## NUDT16 – U8 snoRNA-decapping enzyme, Sus scrofa

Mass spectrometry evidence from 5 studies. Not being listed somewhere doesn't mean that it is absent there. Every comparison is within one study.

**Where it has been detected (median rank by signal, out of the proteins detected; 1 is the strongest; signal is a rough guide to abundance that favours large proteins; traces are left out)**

* pituitary gland | no. 1500 of 6400 (1 study)
* pancreas | no. 2400 of 6900 (1 study)
* caudate nucleus | no. 2700 of 5100 (1 study)
* longissimus dorsi muscle | no. 3200 of 5100 (1 study)
* endometrium | no. 3400 of 5100 (1 study)

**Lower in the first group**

* 6 months vs 0 months old, large-body Lijiang pigs, in longissimus dorsi muscle of large-body Lijiang pigs: 1.5-fold (n=3)